## Fibrinogen gamma chain (FGG), Sparus aurata

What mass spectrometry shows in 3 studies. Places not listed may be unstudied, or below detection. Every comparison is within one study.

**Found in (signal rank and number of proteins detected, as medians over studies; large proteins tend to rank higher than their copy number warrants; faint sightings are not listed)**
* liver	rank 140 of 1600 (1 study)
* skin mucus	rank 1900 of 3000 (1 study)

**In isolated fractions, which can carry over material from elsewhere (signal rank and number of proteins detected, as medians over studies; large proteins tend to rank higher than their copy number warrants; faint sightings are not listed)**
* blood plasma, depleted of abundant proteins	rank 6 of 210 (1 study)
* blood plasma, depleted of abundant proteins (Sparus aurata with Sparicotyle chrysophrii)	rank 11 of 210 (1 study)